PE P-17:0_22:5

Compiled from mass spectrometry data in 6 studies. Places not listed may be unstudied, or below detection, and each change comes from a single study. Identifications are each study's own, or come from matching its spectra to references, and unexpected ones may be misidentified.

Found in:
subcutaneous adipose tissue (Homo sapiens)  1 study
visceral adipose tissue (Homo sapiens)  1 study
U2OS cells (Homo sapiens)  1 study
skeletal muscle (Mus musculus)  1 study
ear skin (Mus musculus)  1 study
lung (Mus musculus)  1 study
mPDAC1 cells (Mus musculus)  1 study
pancreatic cancer cells (Mus musculus)  1 study

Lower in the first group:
mouse pancreatic ductal adenocarcinoma mPDAC1 cells cultured in tumor interstitial fluid medium (TIFM) | alpha-eleostearic acid (50 uM, 24 h) vs vehicle, in TIFM | 1.6× (n=3)
KrasG12D; Trp53-null mouse pancreatic ductal adenocarcinoma cells (mPDAC1) cultured in TIFM supplemented with 1.149 mM arginine | lipid-depleted vs lipid-replete serum, in TIFM + arginine | 1.8× (n=3)